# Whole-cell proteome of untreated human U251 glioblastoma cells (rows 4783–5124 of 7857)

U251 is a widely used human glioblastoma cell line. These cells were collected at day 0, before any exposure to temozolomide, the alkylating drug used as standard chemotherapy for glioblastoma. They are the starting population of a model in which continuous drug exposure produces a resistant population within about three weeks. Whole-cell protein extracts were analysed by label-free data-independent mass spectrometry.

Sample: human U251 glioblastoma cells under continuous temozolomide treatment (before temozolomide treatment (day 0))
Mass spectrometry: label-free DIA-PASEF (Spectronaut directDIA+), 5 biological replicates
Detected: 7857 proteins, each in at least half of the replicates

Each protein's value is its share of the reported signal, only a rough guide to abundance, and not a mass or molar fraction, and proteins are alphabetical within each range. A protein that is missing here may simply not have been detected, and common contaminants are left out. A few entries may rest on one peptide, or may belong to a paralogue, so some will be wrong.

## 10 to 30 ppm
Gene	Description
AADAT	Kynurenine/alpha-aminoadipate aminotransferase, mitochondrial
ACAD8	Isobutyryl-CoA dehydrogenase, mitochondrial
ACTA1	Actin, alpha skeletal muscle
ADCY4	Adenylate cyclase type 4
AGO1	Protein argonaute-1
ALKBH4	Alpha-ketoglutarate-dependent dioxygenase alkB homolog 4
AMBRA1	Activating molecule in BECN1-regulated autophagy protein 1
ANGPTL2	Angiopoietin-related protein 2
ARHGAP12	Rho GTPase-activating protein 12
ARHGAP17	Rho GTPase-activating protein 17
ARHGEF4	Rho guanine nucleotide exchange factor 4
ARL5A	ADP-ribosylation factor-like protein 5A
ARL5B	ADP-ribosylation factor-like protein 5B
ARVCF	Splicing regulator ARVCF
ASCC2	Activating signal cointegrator 1 complex subunit 2
ATAT1	Alpha-tubulin N-acetyltransferase 1
ATG2A	Autophagy-related protein 2 homolog A
ATG2B	Autophagy-related protein 2 homolog B
ATP13A3	Polyamine-transporting ATPase 13A3
ATPAF2	ATP synthase mitochondrial F1 complex assembly factor 2
ATXN1L	Ataxin-1-like
B2M	Beta-2-microglobulin
B4GAT1	Beta-1,4-glucuronyltransferase 1
BCAR3	Breast cancer anti-estrogen resistance protein 3
BCHE	Cholinesterase
BLTP3A	Bridge-like lipid transfer protein family member 3A
BMPR1A	Bone morphogenetic protein receptor type-1A
BNIP3	BCL2/adenovirus E1B 19 kDa protein-interacting protein 3
BORCS7	BLOC-1-related complex subunit 7
BRAP	BRCA1-associated protein
C2orf76	UPF0538 protein C2orf76
CAAP1	Caspase activity and apoptosis inhibitor 1
CACNB2	Voltage-dependent L-type calcium channel subunit beta-2
CASP6	Caspase-6
CBFA2T2	Protein CBFA2T2
CCDC186	Coiled-coil domain-containing protein 186
CCDC88A	Girdin
CCN1	CCN family member 1
CCNA2	Cyclin-A2
CCND3	G1/S-specific cyclin-D3
CDC26	Anaphase-promoting complex subunit CDC26
CDC42BPB	Serine/threonine-protein kinase MRCK beta
CDH2	Cadherin-2
CDHR2	Cadherin-related family member 2
CENPC	Centromere protein C
CENPM	Centromere protein M
CENPN	Centromere protein N
CEP44	Centrosomal protein of 44 kDa
CEP85	Centrosomal protein of 85 kDa
CETN3	Centrin-3
CHRAC1	Chromatin accessibility complex protein 1
CHUK	Inhibitor of nuclear factor kappa-B kinase subunit alpha
CKS2	Cyclin-dependent kinases regulatory subunit 2
COA7	Cytochrome c oxidase assembly factor 7
COG7	Conserved oligomeric Golgi complex subunit 7
COL4A1	Collagen alpha-1(IV) chain
COL6A2	Collagen alpha-2(VI) chain
COMMD10	COMM domain-containing protein 10
COMTD1	Catechol O-methyltransferase domain-containing protein 1
COQ6	Ubiquinone biosynthesis monooxygenase COQ6, mitochondrial
COX14	Cytochrome c oxidase assembly protein COX14
CRELD2	Protein disulfide isomerase CRELD2
CTCF	Transcriptional repressor CTCF
CTH	Cystathionine gamma-lyase
CUSTOS	Protein CUSTOS
DBT	Lipoamide acyltransferase component of branched-chain alpha-keto acid dehydrogenase complex, mitochondrial
DCAF16	DDB1- and CUL4-associated factor 16
DCAKD	Dephospho-CoA kinase domain-containing protein
DDR2	Discoidin domain-containing receptor 2
DDX28	Probable ATP-dependent RNA helicase DDX28
DENND11	DENN domain-containing protein 11
DHX34	Probable ATP-dependent RNA helicase DHX34
DOCK5	Dedicator of cytokinesis protein 5
DROSHA	Ribonuclease 3
DSTYK	Dual serine/threonine and tyrosine protein kinase
DTNBP1	Dysbindin
DVL3	Segment polarity protein dishevelled homolog DVL-3
E2F4	Transcription factor E2F4
ECSIT	Evolutionarily conserved signaling intermediate in Toll pathway, mitochondrial
EDEM3	ER degradation-enhancing alpha-mannosidase-like protein 3
EIF2AK4	eIF-2-alpha kinase GCN2
EIF4ENIF1	Eukaryotic translation initiation factor 4E transporter
EMC9	ER membrane protein complex subunit 9
EMSY	BRCA2-interacting transcriptional repressor EMSY
ENC1	Ectoderm-neural cortex protein 1
EPB41L5	Band 4.1-like protein 5
EPN2	Epsin-2
ERGIC3	Endoplasmic reticulum-Golgi intermediate compartment protein 3
ETS1	Protein C-ets-1
FAM177A1	Protein FAM177A1
FAM8A1	Protein FAM8A1
FBLN1	Fibulin-1
FITM2	Acyl-coenzyme A diphosphatase FITM2
FNTB	Protein farnesyltransferase subunit beta
FRA10AC1	Protein FRA10AC1
FRMD8	FERM domain-containing protein 8
FUT8	Alpha-(1,6)-fucosyltransferase
FYCO1	FYVE and coiled-coil domain-containing protein 1
GALNT1	Polypeptide N-acetylgalactosaminyltransferase 1
GAN	Gigaxonin
GCNT2	N-acetyllactosaminide beta-1,6-N-acetylglucosaminyl-transferase
GEMIN8	Gem-associated protein 8
GIT2	ARF GTPase-activating protein GIT2
GLCE	D-glucuronyl C5-epimerase
GLRX	Glutaredoxin-1
GLT8D1	Glycosyltransferase 8 domain-containing protein 1
GLTP	Glycolipid transfer protein
GNA12	Guanine nucleotide-binding protein subunit alpha-12
GOLGA7	Golgin subfamily A member 7
GOLPH3	Golgi phosphoprotein 3
GOLPH3L	Golgi phosphoprotein 3-like
GPATCH1	G patch domain-containing protein 1
GPATCH8	G patch domain-containing protein 8
GPS2	G protein pathway suppressor 2
GSTT1	Glutathione S-transferase theta-1
GTPBP6	Putative GTP-binding protein 6
GTPBP8	GTP-binding protein 8
HAUS5	HAUS augmin-like complex subunit 5
HAUS7	HAUS augmin-like complex subunit 7
HEATR6	HEAT repeat-containing protein 6
HELZ	Probable helicase with zinc finger domain
HERC1	Probable E3 ubiquitin-protein ligase HERC1
HERC4	Probable E3 ubiquitin-protein ligase HERC4
HMG20B	SWI/SNF-related matrix-associated actin-dependent regulator of chromatin subfamily E member 1-related
HMOX1	Heme oxygenase 1
HPS5	BLOC-2 complex member HPS5
IBA57	Iron-sulfur cluster assembly factor IBA57, mitochondrial
IER3IP1	Immediate early response 3-interacting protein 1
IFT20	Intraflagellar transport protein 20 homolog
IMP3	U3 small nucleolar ribonucleoprotein protein IMP3
INO80E	INO80 complex subunit E
INTS3	Integrator complex subunit 3
IRAK1	Interleukin-1 receptor-associated kinase 1
IRS2	Insulin receptor substrate 2
ISY1	Pre-mRNA-splicing factor ISY1 homolog
ITFG1	T-cell immunomodulatory protein
ITGA7	Integrin alpha-7
ITGB8	Integrin beta-8
JMJD1C	Probable JmjC domain-containing histone demethylation protein 2C
KCTD10	BTB/POZ domain-containing adapter for CUL3-mediated RhoA degradation protein 3
KCTD17	BTB/POZ domain-containing protein KCTD17
KCTD9	BTB/POZ domain-containing protein KCTD9
KIAA0319L	Dyslexia-associated protein KIAA0319-like protein
KIAA1143	Uncharacterized protein KIAA1143
KIDINS220	Kinase D-interacting substrate of 220 kDa
KIF18B	Kinesin-like protein KIF18B
KLHL11	Kelch-like protein 11
KTI12	Protein KTI12 homolog
LCMT2	tRNA wybutosine-synthesizing protein 4
LMBRD1	Lysosomal cobalamin transport escort protein LMBD1
LRATD2	Protein LRATD2
LRCH3	DISP complex protein LRCH3
LRRC8A	Volume-regulated anion channel subunit LRRC8A
LYPD1	Ly6/PLAUR domain-containing protein 1
LYRM1	LYR motif-containing protein 1
MAGEA2/MAGEA6	Melanoma-associated antigen 2
MAN1A1	Mannosyl-oligosaccharide 1,2-alpha-mannosidase IA
MAP3K2	Mitogen-activated protein kinase kinase kinase 2
MAP4K5	Mitogen-activated protein kinase kinase kinase kinase 5
MCFD2	Multiple coagulation factor deficiency protein 2
MCUB	Calcium uniporter regulatory subunit MCUb, mitochondrial
MED30	Mediator of RNA polymerase II transcription subunit 30
MELK	Maternal embryonic leucine zipper kinase
MFN1	Mitofusin-1
MGRN1	E3 ubiquitin-protein ligase MGRN1
MID1	E3 ubiquitin-protein ligase Midline-1
MIDEAS	Mitotic deacetylase-associated SANT domain protein
MIER1	Mesoderm induction early response protein 1
MIOS	GATOR2 complex protein MIOS
MIS18A	Protein Mis18-alpha
MKNK1	MAP kinase-interacting serine/threonine-protein kinase 1
MKRN1	E3 ubiquitin-protein ligase makorin-1
MLLT1	Protein ENL
MMACHC	Cyanocobalamin reductase / alkylcobalamin dealkylase
MNAT1	CDK-activating kinase assembly factor MAT1
MRPL30	Large ribosomal subunit protein uL30m
MRPL33	Large ribosomal subunit protein bL33m
MRPL42	Large ribosomal subunit protein mL42
MRPL44	Large ribosomal subunit protein mL44
MRPS12	Small ribosomal subunit protein uS12m
MTO1	5-taurinomethyluridine-[tRNA] synthase subunit MTO1, mitochondrial
MTRR	Methionine synthase reductase
MYO1D	Unconventional myosin-Id
N4BP1	NEDD4-binding protein 1
NAA16	N-alpha-acetyltransferase 16, NatA auxiliary subunit
NADSYN1	Glutamine-dependent NAD(+) synthetase
NARF	Nuclear prelamin A recognition factor
NATD1	Protein NATD1
NBDY	Negative regulator of P-body association
NBEAL2	Neurobeachin-like protein 2
NCKIPSD	NCK-interacting protein with SH3 domain
NCOA1	Nuclear receptor coactivator 1
NCOR1	Nuclear receptor corepressor 1
NDUFAF5	Arginine-hydroxylase NDUFAF5, mitochondrial
NEDD4	E3 ubiquitin-protein ligase NEDD4
NEDD9	Enhancer of filamentation 1
NEPRO	Nucleolus and neural progenitor protein
NOL3	Nucleolar protein 3
NOL9	Polynucleotide 5'-hydroxyl-kinase NOL9
NPC1	NPC intracellular cholesterol transporter 1
NR2F1	COUP transcription factor 1
NSMCE3	Non-structural maintenance of chromosomes element 3 homolog
NT5C3B	7-methylguanosine phosphate-specific 5'-nucleotidase
PABIR2	PABIR family member 2
PAFAH2	Platelet-activating factor acetylhydrolase 2, cytoplasmic
PARP12	Protein mono-ADP-ribosyltransferase PARP12
PCIF1	mRNA (2'-O-methyladenosine-N(6)-)-methyltransferase
PFKFB4	6-phosphofructo-2-kinase/fructose-2,6-bisphosphatase 4
PHACTR4	Phosphatase and actin regulator 4
PHF23	PHD finger protein 23
PHRF1	PHD and RING finger domain-containing protein 1
PIAS4	E3 SUMO-protein ligase PIAS4
PIEZO1	Piezo-type mechanosensitive ion channel component 1
PIGG	GPI ethanolamine phosphate transferase 2, catalytic subunit
PIK3C2A	Phosphatidylinositol 4-phosphate 3-kinase C2 domain-containing subunit alpha
PIP4K2B	Phosphatidylinositol 5-phosphate 4-kinase type-2 beta
PKP4	Plakophilin-4
PLAAT3	Phospholipase A and acyltransferase 3
PLEKHH3	Pleckstrin homology domain-containing family H member 3
PNKD	Probable thioesterase PNKD
POGK	Pogo transposable element with KRAB domain
POLG2	DNA polymerase subunit gamma-2
POLR1H	DNA-directed RNA polymerase I subunit RPA12
POLR2M	DNA-directed RNA polymerase II subunit GRINL1A
POU2F1	POU domain, class 2, transcription factor 1
PPP2R2D	Serine/threonine-protein phosphatase 2A 55 kDa regulatory subunit B delta isoform
PPP2R5A	Serine/threonine-protein phosphatase 2A 56 kDa regulatory subunit alpha isoform
PRELID1	PRELI domain-containing protein 1, mitochondrial
PRICKLE1	Prickle-like protein 1
PROSER1	Proline and serine-rich protein 1
PRPF39	Pre-mRNA-processing factor 39
PSD3	PH and SEC7 domain-containing protein 3
PSRC1	Proline/serine-rich coiled-coil protein 1
PTBP2	Polypyrimidine tract-binding protein 2
PTBP3	Polypyrimidine tract-binding protein 3
PTDSS1	Phosphatidylserine synthase 1
PTP4A2	Protein tyrosine phosphatase type IVA 2
RAB33B	Ras-related protein Rab-33B
RABGEF1	Rab5 GDP/GTP exchange factor
RAET1L/RAET1G/ULBP2	UL16-binding protein 6
RALBP1	RalA-binding protein 1
RARS2	Probable arginine--tRNA ligase, mitochondrial
RASAL2	Ras GTPase-activating protein nGAP
RAVER2	Ribonucleoprotein PTB-binding 2
RBM24/RBM38	RNA-binding protein 24
RBM33	RNA-binding protein 33
RBPMS2	RNA-binding protein with multiple splicing 2
RCAN3	Calcipressin-3
RECQL5	ATP-dependent DNA helicase Q5
RESF1	Retroelement silencing factor 1
RHOB	Rho-related GTP-binding protein RhoB
RILPL1	RILP-like protein 1
RMI2	RecQ-mediated genome instability protein 2
RNASEH1	Ribonuclease H1
RNPC3	RNA-binding region-containing protein 3
RPAP1	RNA polymerase II-associated protein 1
RPUSD3	Mitochondrial mRNA pseudouridine synthase RPUSD3
RSPRY1	RING finger and SPRY domain-containing protein 1
RTN4IP1	NAD(P)H oxidoreductase RTN4IP1, mitochondrial
SALL1	Sal-like protein 1
SBNO1	Protein strawberry notch homolog 1
SCML2	Sex comb on midleg-like protein 2
SDHAF2	Succinate dehydrogenase assembly factor 2, mitochondrial
SELENON	Selenoprotein N
SELENOS	Selenoprotein S
SEMA3C	Semaphorin-3C
SEPTIN10	Septin-10
SFT2D3	Vesicle transport protein SFT2C
SFXN4	Sideroflexin-4
SHB	SH2 domain-containing adapter protein B
SIAE	Sialate O-acetylesterase
SIK3	Serine/threonine-protein kinase SIK3
SIN3B	Paired amphipathic helix protein Sin3b
SKA2	Spindle and kinetochore-associated protein 2
SLC25A22	Mitochondrial glutamate carrier 1
SLC25A43	Solute carrier family 25 member 43
SLC25A6	ADP/ATP translocase 3
SLC26A6	Solute carrier family 26 member 6
SLC27A3	Long-chain fatty acid transport protein 3
SLC30A9	Proton-coupled zinc antiporter SLC30A9, mitochondrial
SLC6A9	Sodium- and chloride-dependent glycine transporter 1
SMAD3	Mothers against decapentaplegic homolog 3
SMARCAD1	SWI/SNF-related matrix-associated actin-dependent regulator of chromatin subfamily A containing DEAD/H box 1
SMIM8	Small integral membrane protein 8
SMYD3	Histone-lysine N-methyltransferase SMYD3
SORBS2	Sorbin and SH3 domain-containing protein 2
SPATA20	Spermatogenesis-associated protein 20
SPATS2L	SPATS2-like protein
SPDL1	Protein Spindly
SPIN1	Spindlin-1
SRCAP	Helicase SRCAP
SRSF4	Serine/arginine-rich splicing factor 4
SS18	Protein SSXT
ST3GAL1	CMP-N-acetylneuraminate-beta-galactosamide-alpha-2,3-sialyltransferase 1
STAG1	Cohesin subunit SA-1
STAP2	Signal-transducing adaptor protein 2
STARD3NL	STARD3 N-terminal-like protein
STBD1	Starch-binding domain-containing protein 1
SUPT3H	Transcription initiation protein SPT3 homolog
SUPT7L	STAGA complex 65 subunit gamma
SUSD2	Sushi domain-containing protein 2
SVIP	Small VCP/p97-interacting protein
TAF10	Transcription initiation factor TFIID subunit 10
TAF8	Transcription initiation factor TFIID subunit 8
TANGO6	Transport and Golgi organization protein 6 homolog
TATDN3	Deoxyribonuclease TATDN3
TBC1D20	TBC1 domain family member 20
TDRKH	Tudor and KH domain-containing protein
TGFB2	Transforming growth factor beta-2 proprotein
TIMM10	Mitochondrial import inner membrane translocase subunit Tim10
TLE3	Transducin-like enhancer protein 3
TMOD2	Tropomodulin-2
TOR1B	Torsin-1B
TOX	Thymocyte selection-associated high mobility group box protein TOX
TPRG1L	Tumor protein p63-regulated gene 1-like protein
TRAF7	E3 ubiquitin-protein ligase TRAF7
TRAPPC8	Trafficking protein particle complex subunit 8
TRIM21	E3 ubiquitin-protein ligase TRIM21
TRMT2A	tRNA (uracil-5-)-methyltransferase homolog A
TRPC4AP	Short transient receptor potential channel 4-associated protein
TYW5	tRNA wybutosine-synthesizing protein 5
UBE4A	Ubiquitin conjugation factor E4 A
UBXN4	UBX domain-containing protein 4
UQCC4	Ubiquinol-cytochrome c reductase complex assembly factor 4
USH1C	Harmonin
USP22	Ubiquitin carboxyl-terminal hydrolase 22
USP4	Ubiquitin carboxyl-terminal hydrolase 4
UST	Uronyl 2-sulfotransferase
UTP23	rRNA-processing protein UTP23 homolog
VPS39	Vam6/Vps39-like protein
VPS50	Syndetin
VPS8	Vacuolar protein sorting-associated protein 8 homolog
WDR35	WD repeat-containing protein 35
WDR4	tRNA (guanine-N(7)-)-methyltransferase non-catalytic subunit WDR4
WDR76	WD repeat-containing protein 76
WDR89	WD repeat-containing protein 89
WIPI2	WD repeat domain phosphoinositide-interacting protein 2
ZMYM2	Zinc finger MYM-type protein 2
ZNF384	Zinc finger protein 384
ZNF609	Zinc finger protein 609
ZNF830	Zinc finger protein 830
ZNRF2	E3 ubiquitin-protein ligase ZNRF2